## Proteome of untreated human MDA-MB-231 LM2 breast cancer cells (rows 1–474 of 7113)

MDA-MB-231 LM2 is a lung-metastatic subline of the triple-negative breast cancer cell line MDA-MB-231. These unsorted cells served as an untreated control in a copper-chelation experiment with tetrathiomolybdate. Whole-cell protein was measured with isobaric tags.

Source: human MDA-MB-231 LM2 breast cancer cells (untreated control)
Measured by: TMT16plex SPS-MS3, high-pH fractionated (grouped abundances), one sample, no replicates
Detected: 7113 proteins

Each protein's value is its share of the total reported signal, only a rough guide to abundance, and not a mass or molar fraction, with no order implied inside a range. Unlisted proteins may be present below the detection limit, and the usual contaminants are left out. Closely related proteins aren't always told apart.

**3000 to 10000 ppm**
AHNAK (Neuroblast differentiation-associated protein AHNAK); DYNC1H1 (Cytoplasmic dynein 1 heavy chain 1); FLNB (Filamin-B); HSP90AA1 (Epididymis luminal secretory protein 52); MYH9 (Myosin, heavy polypeptide 9, non-muscle, isoform CRA_a); PLEC (Plectin); VIM (Vimentin).

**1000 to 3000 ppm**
ACTB (cDNA FLJ55253, highly similar to Actin, cytoplasmic 1); ACTN4 (Actinin alpha 4 isoform 1); ALDOA (Fructose-bisphosphate aldolase); ANXA2 (Annexin A2); ANXA5 (Annexin A5); CALR (Calreticulin, isoform CRA_b); CAP1 (Adenylyl cyclase-associated protein); CCT2 (Chaperonin containing TCP1, subunit 2 (Beta), isoform CRA_b); CCT5 (T-complex protein 1 subunit epsilon); CCT7 (T-complex protein 1 subunit eta); CLTC (Clathrin heavy chain); CSE1L (Exportin-2); DHX9 (ATP-dependent RNA helicase A); DSP (Desmoplakin); DST (Dystonin); EEF1A1 (cDNA FLJ52573, highly similar to Elongation factor 1-alpha 1); EEF1G (Elongation factor 1-gamma); EEF2 (Elongation factor 2); ENO1 (Alpha-enolase); EPRS1 (Bifunctional glutamate/proline--tRNA ligase); FASN (Fatty acid synthase); FLNA (Filamin-A); FLNC (Filamin-C); GAPDH (Glyceraldehyde-3-phosphate dehydrogenase); GCN1L1 (Peroxisome proliferator activated receptor interacting complex protein).
GOLGA4 (Golgin subfamily A member 4); GOLGB1 (Golgin subfamily B member 1); HIST1H2BK (Histone H2B); HNRNPK (Heterogeneous nuclear ribonucleoprotein K); HSP90AB1 (Heat shock protein 90kDa alpha (Cytosolic), class B member 1, isoform CRA_a); HSPA1B (Heat shock 70 kDa protein 1B); HSPA4 (Heat shock 70 kDa protein 4); HSPA5 (Epididymis secretory sperm binding protein Li 89n); HSPA8 (HSPA8 protein); HSPD1 (Epididymis secretory sperm binding protein); HUWE1 (E3 ubiquitin-protein ligase HUWE1); IQGAP1 (IQ motif containing GTPase activating protein 1); KIF5B (Kinesin-1 heavy chain); KRT18 (Keratin, type I cytoskeletal 18); KRT8 (Keratin, type II cytoskeletal 8); KTN1 (Kinectin 1 (Kinesin receptor), isoform CRA_a); LDHA (L-lactate dehydrogenase A chain); MACF1 (Microtubule-actin cross-linking factor 1, isoforms 1/2/3/5); MAP1B (Microtubule-associated protein 1B, isoform CRA_b); MAP4 (Microtubule-associated protein); MTHFD1 (C-1-tetrahydrofolate synthase, cytoplasmic); MYOF (Myoferlin); NCL (Nucleolin, isoform CRA_b); NPM1 (Nucleophosmin); NUMA1 (Nuclear mitotic apparatus protein 1).
PARP1; PFN1 (Profilin-1); PGK1 (Phosphoglycerate kinase); PKM (Pyruvate kinase); PPIA (Peptidyl-prolyl cis-trans isomerase A); PRKDC (DNA-dependent protein kinase catalytic subunit); PRPF8 (Pre-mRNA-processing-splicing factor 8); RANBP2 (E3 SUMO-protein ligase RanBP2); RRBP1 (p180/ribosome receptor); SMC1L1 (Epididymis secretory sperm binding protein); SNRNP200 (U5 small nuclear ribonucleoprotein 200 kDa helicase); SPTAN1 (Spectrin alpha chain, non-erythrocytic 1); SPTBN1 (Spectrin beta chain); TKT (Transketolase); TLN1 (Talin-1); TPI1 (Triosephosphate isomerase); TPR (Nucleoprotein TPR); TUBA1B (Tubulin alpha chain); TUBB4B (Tubulin beta chain); UBA1 (Ubiquitin-like modifier-activating enzyme 1); UBR4 (E3 ubiquitin-protein ligase UBR4); VCL (Vinculin); XRCC5 (X-ray repair cross-complementing protein 5); YWHAE (Epididymis luminal protein 2).

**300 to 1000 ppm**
A0A384MR27 (Epididymis secretory sperm binding protein); A0A384MTI6 (Epididymis secretory sperm binding protein); A0A384N5Z8 (Epididymis secretory sperm binding protein); A0A384N6C7 (Epididymis secretory sperm binding protein); A0A384P5T6 (Epididymis secretory sperm binding protein); AARS1 (Alanine--tRNA ligase, cytoplasmic); ABCF1 (ATP-binding cassette sub-family F member 1); ABCF2 (ATP-binding cassette, sub-family F (GCN20), member 2); ACACA (Acetyl-CoA carboxylase 1); ACIN1 (Apoptotic chromatin condensation inducer in the nucleus); ACLY (ATP-citrate synthase); ACSL4 (Long-chain-fatty-acid--CoA ligase 4); ACTN1 (Actinin, alpha 1, isoform CRA_a); AHCY (Adenosylhomocysteinase); AHNAK2 (Protein AHNAK2); AKAP12 (A-kinase anchor protein 12); AKAP13 (A-kinase anchor protein 13); AKAP9 (A-kinase anchor protein 9); ANKRD17 (Ankyrin repeat domain-containing protein 17); ANXA1 (Annexin A1); ANXA6 (Annexin); AP2A1 (AP-2 complex subunit alpha-1); AP2B1 (AP complex subunit beta); AP3D1 (AP-3 complex subunit delta-1); ARCN1 (Coatomer subunit delta); ARF4 (ADP-ribosylation factor 4); ARID1A (AT-rich interactive domain-containing protein 1A); ASNS (Asparagine synthetase [glutamine-hydrolyzing]); ATIC (Bifunctional purine biosynthesis protein ATIC).
ATP1A1 (Sodium/potassium-transporting ATPase subunit alpha-1); ATP2A2 (ATPase Ca++ transporting cardiac muscle slow twitch 2 isoform 1); ATP5B (ATP synthase subunit beta); ATP5F1A (ATP synthase F(1) complex subunit alpha, mitochondrial); BIRC6 (Dual E2 ubiquitin-conjugating enzyme/E3 ubiquitin-protein ligase BIRC6); BOD1L1 (Biorientation of chromosomes in cell division protein 1-like 1); CAD (Multifunctional protein CAD); CAND1 (Cullin-associated NEDD8-dissociated protein 1); CANX (Calnexin); CAPN2 (cDNA, FLJ96158, highly similar to Homo sapiens calpain 2, (m/II) large subunit (CAPN2), mRNA); CAPRIN1 (Caprin-1); CARS1 (Cysteine--tRNA ligase, cytoplasmic); CAST (Calpastatin); CAT (Catalase); CAVIN1 (Caveolae-associated protein 1); CCAR1 (Cell division cycle and apoptosis regulator protein 1); CCT3 (T-complex protein 1 subunit gamma); CCT4 (T-complex protein 1 subunit delta); CCT6A (cDNA, FLJ94440, highly similar to Homo sapiens chaperonin containing TCP1, subunit 6A (zeta 1)(CCT6A), mRNA); CCT8 (T-complex protein 1 subunit theta); CDC42BPA (Serine/threonine-protein kinase MRCK alpha); CDC42BPB (CDC42 binding protein kinase beta (DMPK-like), isoform CRA_a); CDK1 (Cyclin-dependent kinase 1); CENPF (Centromere protein F); CEP170 (Centrosomal protein of 170 kDa); CFL1 (Cofilin 1 (Non-muscle), isoform CRA_b); CHD4 (Chromodomain-helicase-DNA-binding protein 4); CIT (Citron Rho-interacting kinase); CKAP4 (Cytoskeleton-associated protein 4, isoform CRA_c).
CKAP5 (Cytoskeleton-associated protein 5); CLASP2 (CLIP-associating protein 2); CLIC1 (Chloride intracellular channel protein); CLIC4 (Chloride intracellular channel protein); CLIP1 (CAP-Gly domain-containing linker protein 1); CNN3 (Calponin-3); CNOT1 (CCR4-NOT transcription complex subunit 1); COPA (Coatomer subunit alpha); COPB1 (Coatomer subunit beta); COPB2 (Coatomer subunit beta'); COPG1 (Coatomer subunit gamma-1); CSDE1 (Cold shock domain-containing protein E1); CTNNA1 (Catenin (Cadherin-associated protein), alpha 1, 102kDa, isoform CRA_b); CTPS1 (CTP synthase 1); CTSD (Cathepsin D); CTTN (Src substrate cortactin); CUL1 (Cullin 1); CUL3 (Cullin-3); CUL4B (Cullin-4B); CUL5 (Cullin-5); CYFIP1 (Cytoplasmic FMR1-interacting protein 1); DCTN1 (Dynactin subunit 1); DDB1 (DNA damage-binding protein 1); DDX1 (ATP-dependent RNA helicase DDX1); DDX17 (Probable ATP-dependent RNA helicase DDX17); DDX21 (Nucleolar RNA helicase 2); DDX39B; DDX3X (ATP-dependent RNA helicase DDX3X); DDX46 (Probable ATP-dependent RNA helicase DDX46).
DDX5 (Probable ATP-dependent RNA helicase DDX5); DHX15 (ATP-dependent RNA helicase DHX15); DHX29 (ATP-dependent RNA helicase DHX29); DIAPH1 (Protein diaphanous homolog 1); DIDO1 (Death-inducer obliterator 1); DNAJC13 (DnaJ homolog subfamily C member 13); DNM1L (Dynamin-1-like protein); DNM2 (Dynamin-2); DNMBP (Dynamin-binding protein); DNMT1 (DNA (cytosine-5)-methyltransferase 1); DOCK5 (Dedicator of cytokinesis protein 5); DPYSL2 (Dihydropyrimidinase-related protein 2); DYNC1LI1 (Cytoplasmic dynein 1 light intermediate chain 1); EEA1 (Early endosome antigen 1); EEF1B2 (Eukaryotic translation elongation factor 1 beta 2, isoform CRA_a); EEF1D (EEF1D protein); EFTUD2 (U5-116KD protein); EGFR (Receptor protein-tyrosine kinase); EHD1 (EH domain-containing protein 1); EIF3A (Eukaryotic translation initiation factor 3 subunit A); EIF3B (Eukaryotic translation initiation factor 3 subunit B); EIF3C (Eukaryotic translation initiation factor 3 subunit C); EIF3E (Eukaryotic translation initiation factor 3 subunit E); EIF3L (Eukaryotic translation initiation factor 3 subunit L); EIF4A1 (cDNA FLJ78244, highly similar to Homo sapiens eukaryotic translation initiation factor 4A, isoform 1 (EIF4A1), mRNA); EIF4A3 (Eukaryotic initiation factor 4A-III); EIF4G1 (Eukaryotic translation initiation factor 4 gamma 1); EIF4G2 (cDNA FLJ59571, highly similar to Eukaryotic translation initiation factor 4gamma 2); EIF5 (Eukaryotic translation initiation factor 5, isoform CRA_b).
EIF5A (Eukaryotic translation initiation factor 5A-1); EIF5B (Eukaryotic translation initiation factor 5B); EPB41L2 (Band 4.1-like protein 2); EPHA2 (Ephrin type-A receptor 2); ERAP1 (Endoplasmic reticulum aminopeptidase 1); ERBIN (Erbin); ERC1 (ELKS/Rab6-interacting/CAST family member 1); ERCC6L (DNA excision repair protein ERCC-6-like); ESYT1 (Extended synaptotagmin-1); EXOSC10 (Exosome complex component 10); EZR (Ezrin); FAM120A (Constitutive coactivator of PPAR-gamma-like protein 1); FAM129A (Chromosome 1 open reading frame 24, isoform CRA_a); FAT1 (Protocadherin Fat 1); FKBP4 (Peptidyl-prolyl cis-trans isomerase FKBP4); FLII (Protein flightless-1 homolog); FRYL (Protein furry homolog-like); FSCN1 (Fascin); G6PD (Glucose-6-phosphate 1-dehydrogenase); GARS1 (Glycine--tRNA ligase); GART (Trifunctional purine biosynthetic protein adenosine-3); GBF1 (Golgi-specific brefeldin A-resistance guanine nucleotide exchange factor 1); GDI2 (Rab GDP dissociation inhibitor); GEMIN5 (GEMIN5 protein); GFPT2 (Glutamine-fructose-6-phosphate transaminase 2 isoform 1); GLG1 (Golgi apparatus protein 1); GMPS (GMP synthase [glutamine-hydrolyzing]); GOLGA3 (Golgin subfamily A member 3); GPI (Glucose-6-phosphate isomerase).
GSPT1 (Eukaryotic peptide chain release factor GTP-binding subunit ERF3A); GTF2I (cDNA FLJ55916, highly similar to General transcription factor II-I); HCFC1 (Host cell factor 1); HDLBP (High density lipoprotein binding protein (Vigilin), isoform CRA_a); HEATR1 (HEAT repeat containing 1); HECTD1 (E3 ubiquitin-protein ligase HECTD1); HNRNPA1 (Heterogeneous nuclear ribonucleoprotein A1, isoform CRA_b); HNRNPA2B1 (Heterogeneous nuclear ribonucleoproteins A2/B1); HNRNPAB (Heterogeneous nuclear ribonucleoprotein A/B); HNRNPC (Heterogeneous nuclear ribonucleoproteins C1/C2); HNRNPD (Heterogeneous nuclear ribonucleoprotein D0); HNRNPH1 (Heterogeneous nuclear ribonucleoprotein H); HNRNPM (Heterogeneous nuclear ribonucleoprotein M); HNRNPUL2 (Heterogeneous nuclear ribonucleoprotein U-like protein 2); HSP90B1 (Epididymis luminal protein 35); HSPA4L (Testis tissue sperm-binding protein Li 64n); HSPA9 (Epididymis secretory sperm binding protein Li 124m); HSPH1 (Heat shock 105kDa/110kDa protein 1, isoform CRA_c); IARS1 (Isoleucine--tRNA ligase, cytoplasmic); IGF2R (Cation-independent mannose-6-phosphate receptor); ILF2 (Interleukin enhancer-binding factor 2); ILF3 (Interleukin enhancer-binding factor 3); IMPDH (Epididymis secretory sperm binding protein); INF2 (Inverted formin-2); IPO5 (RAN binding protein 5, isoform CRA_d); IPO7 (Importin-7); IPO9 (Importin-9); IQGAP3 (Ras GTPase-activating-like protein IQGAP3); ITGA6 (Integrin alpha-6).
ITGB1 (Integrin beta-1); ITGB4 (Integrin beta-4); ITPR3 (Inositol 1,4,5-trisphosphate-gated calcium channel ITPR3); KARS1 (Lysine--tRNA ligase); KHSRP (Far upstream element-binding protein 2); KIAA0368 (Proteasome adapter and scaffold protein ECM29); KIF14 (Kinesin-like protein KIF14); KIF15 (Kinesin-like protein KIF15); KIF4A (Chromosome-associated kinesin KIF4A); KLC1 (Kinesin light chain 1); KPNB1 (Importin subunit beta-1); KRT7 (Keratin, type II cytoskeletal 7); LAMA5 (Laminin subunit alpha-5); LARP1 (La-related protein 1); LARS1 (Leucine--tRNA ligase, cytoplasmic); LASP1 (LIM and SH3 domain protein 1); LDHB (L-lactate dehydrogenase B chain); LMNB1 (Lamin-B1); LMO7; LRBA (Lipopolysaccharide-responsive and beige-like anchor protein); LRPPRC (Leucine-rich PPR-motif containing); LTA4H (Leukotriene A(4) hydrolase); MARS1 (Methionine--tRNA ligase, cytoplasmic); MATR3 (Matrin-3); MCM2 (DNA replication licensing factor MCM2); MCM3 (DNA helicase); MCM4 (DNA helicase); MCM5 (DNA helicase); MCM6 (DNA replication licensing factor MCM6).
MDN1 (Midasin); MIA3 (Transport and Golgi organization protein 1 homolog); MPRIP (Myosin phosphatase Rho interacting protein); MSH2 (DNA mismatch repair protein Msh2); MSH6 (DNA mismatch repair protein Msh6); MSN (Moesin); MTOR (Serine/threonine-protein kinase mTOR); MVP (Major vault protein isoform A); MYBBP1A (Myb-binding protein 1A); MYH10 (Myosin-10); MYO1B (Unconventional myosin-Ib); MYO1C (Unconventional myosin-Ic); MYO9B (Unconventional myosin-IXb); NAA15 (N-alpha-acetyltransferase 15, NatA auxiliary subunit); NAMPT (Nicotinamide phosphoribosyltransferase); NAP1L1 (Nucleosome assembly protein 1-like 1); NASP (Nuclear autoantigenic sperm protein); NCAPD2 (Condensin complex subunit 1); NCAPG (Condensin complex subunit 3); NCBP1 (Nuclear cap-binding protein subunit 1); NES (Nestin, isoform CRA_c); NIBAN2 (Protein Niban 2); NIPBL (Nipped-B-like protein); NME1-NME2 (Nucleoside diphosphate kinase); NONO (cDNA FLJ76817, highly similar to Homo sapiens non-POU domain containing, octamer-binding (NONO), mRNA); NSUN2 (RNA cytosine C(5)-methyltransferase NSUN2); NT5E (5'-nucleotidase, ecto (CD73), isoform CRA_a); NUDC (Nuclear migration protein nudC); NUP107 (Nuclear pore complex protein Nup107).
NUP133 (Nuclear pore complex protein Nup133); NUP205 (Nuclear pore complex protein Nup205); NUP214 (Nuclear pore complex protein Nup214); NUP93 (Nuclear pore complex protein Nup93); NUP98 (Nuclear pore complex protein Nup98-Nup96); OLA1 (Obg-like ATPase 1); P4HB (Protein disulfide-isomerase); PA2G4 (Proliferation-associated 2G4, 38kDa, isoform CRA_a); PABPC1 (Polyadenylate-binding protein); PAK2 (Serine/threonine-protein kinase PAK 2); PARP4 (Protein mono-ADP-ribosyltransferase PARP4); PCBP2 (Poly(rC)-binding protein 2); PCNA (Proliferating cell nuclear antigen); PDCD11 (Protein RRP5 homolog); PDCD6IP (Programmed cell death 6-interacting protein); PDIA3 (Protein disulfide-isomerase); PDIA4 (Protein disulfide-isomerase A4); PDS5A (Sister chromatid cohesion protein PDS5 homolog A); PFKP (ATP-dependent 6-phosphofructokinase, platelet type); PGAM1 (Phosphoglycerate mutase); PHB (Epididymis luminal protein 215); PHF3 (PHD finger protein 3); PHGDH (D-3-phosphoglycerate dehydrogenase); PLAA (Phospholipase A-2-activating protein); PLCB3 (1-phosphatidylinositol 4,5-bisphosphate phosphodiesterase beta-3); PLIN3 (Perilipin-3); PLS3 (Plastin-3); PLXNA1 (Plexin-A1); POLR2A (DNA-directed RNA polymerase II subunit RPB1).
PPA1 (Epididymis secretory sperm binding protein Li 66p); PPP1R12A (Protein phosphatase 1 regulatory subunit 12A); PPP2R1A (cDNA FLJ53296, highly similar to Serine/threonine-protein phosphatase 2A 65 kDa regulatory subunit A alpha isoform); PPP6R3 (Serine/threonine-protein phosphatase 6 regulatory subunit 3); PRDX1 (Peroxiredoxin-1); PRDX6 (Peroxiredoxin-6); PRPF6 (Pre-mRNA-processing factor 6); PRRC2A; PRRC2C (Protein PRRC2C); PSAT1 (Phosphoserine aminotransferase); PSIP1 (PC4 and SFRS1-interacting protein); PSMC2 (26S proteasome regulatory subunit 7); PSMC3 (26S proteasome regulatory subunit 6A); PSMC6 (26S proteasome regulatory subunit 10B); PSMD1 (26S proteasome non-ATPase regulatory subunit 1); PSMD11 (26S proteasome non-ATPase regulatory subunit 11); PSMD12 (26S proteasome non-ATPase regulatory subunit 12); PSMD13 (Proteasome (Prosome, macropain) 26S subunit, non-ATPase, 13, isoform CRA_a); PSMD2 (26S proteasome non-ATPase regulatory subunit 2); PTBP1 (Polypyrimidine tract-binding protein 1); PTPN23 (Tyrosine-protein phosphatase non-receptor type 23); PYGB (Glycogen phosphorylase, brain form); PYGL (Glycogen phosphorylase, liver form); RAB3GAP2 (Rab3 GTPase-activating protein non-catalytic subunit); RACK1 (Small ribosomal subunit protein RACK1); RAD50 (DNA repair protein RAD50); RAI14 (Ankycorbin); RAN (GTP-binding nuclear protein Ran); RANGAP1 (Ran GTPase activating protein 1, isoform CRA_d).
RARS1 (Arginine--tRNA ligase, cytoplasmic); RB1 (Retinoblastoma 1 (Including osteosarcoma), isoform CRA_a); RBMX (RNA-binding motif protein, X chromosome); RCN1 (Reticulocalbin-1); RNF213 (E3 ubiquitin-protein ligase RNF213); RNH1 (Ribonuclease/angiogenin inhibitor 1, isoform CRA_a); ROCK2 (Rho-associated protein kinase); RPL19 (Large ribosomal subunit protein eL19); RPL3 (Large ribosomal subunit protein uL3); RPL4 (Large ribosomal subunit protein uL4); RPL6 (60S ribosomal protein L6); RPL7 (Large ribosomal subunit protein uL30); RPLP0 (Large ribosomal subunit protein uL10); RPN1 (Dolichyl-diphosphooligosaccharide--protein glycosyltransferase subunit 1); RPS27A (Epididymis luminal protein 112); RPS3 (Small ribosomal subunit protein uS3); RPS3A (Small ribosomal subunit protein eS1); RPS4X (40S ribosomal protein S4); RPSA (40S ribosomal protein SA); RRM1 (Ribonucleoside-diphosphate reductase large subunit); RTCB (RNA-splicing ligase RtcB homolog); S100A11 (Protein S100); SCFD1 (Sec1 family domain-containing protein 1); SEC31A (Protein transport protein Sec31A); SEPTIN9 (Septin-9); SERPINH1 (Serpin H1); SF3A1 (Splicing factor 3a, subunit 1, 120kDa, isoform CRA_a); SF3B1 (Splicing factor 3B subunit 1); SF3B2 (Splicing factor 3B subunit 2).
SF3B3 (Splicing factor 3B subunit 3); SIN3A (Paired amphipathic helix protein Sin3a); SLK (STE20-like serine/threonine-protein kinase); SMARCA5 (SWI/SNF-related matrix-associated actin-dependent regulator of chromatin subfamily A member 5); SMARCC2 (SWI/SNF related, matrix associated, actin dependent regulator of chromatin, subfamily c, member 2, isoform CRA_a); SMC2 (Structural maintenance of chromosomes protein); SMC3 (Structural maintenance of chromosomes protein); SMC4 (Structural maintenance of chromosomes protein 4); SMCHD1 (Structural maintenance of chromosomes flexible hinge domain-containing protein 1); SMS (Spermine synthase); SND1 (Staphylococcal nuclease domain-containing protein); SPAG9 (C-Jun-amino-terminal kinase-interacting protein 4); SRP68 (Signal recognition particle subunit SRP68); SRP72 (Signal recognition particle subunit SRP72); SRRM2 (Testicular secretory protein Li 53); SSB (Autoantigen La); STAG2 (Cohesin subunit SA-2); STIP1 (cDNA FLJ76863, highly similar to Homo sapiens stress-induced-phosphoprotein 1 (Hsp70/Hsp90-organizing protein) (STIP1), mRNA); SUPT16H (FACT complex subunit SPT16); SUPT6H (Transcription elongation factor SPT6); SVIL (Supervillin); SYMPK (Symplekin); SYNCRIP (Heterogeneous nuclear ribonucleoprotein Q); SYNE2 (Nesprin-2); TAGLN2 (Transgelin-2); TALDO1 (Transaldolase); TCOF1 (Treacle protein); TCP1 (T-complex protein 1 subunit alpha); TFRC (cDNA FLJ75881, highly similar to Homo sapiens transferrin receptor (p90, CD71) (TFRC), mRNA).
TGM2 (Protein-glutamine gamma-glutamyltransferase 2); THOC2 (THO complex subunit 2); TJP2 (Tight junction protein 2 (Zona occludens 2), isoform CRA_a); TMF1 (TATA element modulatory factor); TMPO (Lamina-associated polypeptide 2, isoform alpha); TNKS1BP1 (182 kDa tankyrase-1-binding protein); TNPO1 (Transportin-1); TOP1 (DNA topoisomerase 1); TOP2A (DNA topoisomerase 2-alpha); TOP2B (DNA topoisomerase 2-beta); TP53BP1 (TP53-binding protein 1); TPP2 (Tripeptidyl-peptidase 2); TPX2; TRIM28 (Transcription intermediary factor 1-beta); TRIP11 (Thyroid receptor-interacting protein 11); TUBB (Tubulin beta chain); TXN (Thioredoxin); UACA (Uveal autoantigen with coiled-coil domains and ankyrin repeats); UBA6 (Ubiquitin-activating enzyme E1-like 2, isoform CRA_a); UBAP2L (Ubiquitin-associated protein 2-like); UBR5 (E3 ubiquitin-protein ligase UBR5); UGGT1 (UDP-glucose:glycoprotein glucosyltransferase 1); UGP2 (UTP--glucose-1-phosphate uridylyltransferase); UNC45A (Protein unc-45 homolog A); USP24 (Ubiquitin carboxyl-terminal hydrolase 24); USP7 (Ubiquitin carboxyl-terminal hydrolase 7); USP9X (Ubiquitin carboxyl-terminal hydrolase 9X); UTP20 (Small subunit processome component 20 homolog); UTRN (Utrophin).
VARS (Valine--tRNA ligase); VCP (Transitional endoplasmic reticulum ATPase); VDAC1 (Non-selective voltage-gated ion channel VDAC1); WDHD1 (WD repeat and HMG-box DNA-binding protein 1); WDR1 (WD repeat domain 1, isoform CRA_a); WNK1 (WNK lysine deficient protein kinase 1, isoform CRA_d); XPO1 (Exportin-1); XPO5 (cDNA FLJ78655, highly similar to Homo sapiens exportin 5 (XPO5), mRNA); XPOT (Exportin-T); XRCC6 (X-ray repair cross-complementing protein 6); XRN2 (5'-3' exoribonuclease); YARS1 (Tyrosine--tRNA ligase, cytoplasmic); YLPM1 (YLP motif-containing protein 1); YWHAB (14-3-3 protein beta/alpha); YWHAZ (Epididymis luminal protein 4); ZNF638 (Zinc finger protein 638).

Cytoskeletal proteins such as AHNAK, plectin, vimentin and filamins dominate, with glycolytic enzymes, chaperones and translation factors close behind. Keratins 8 and 18 are also detected among the abundant proteins.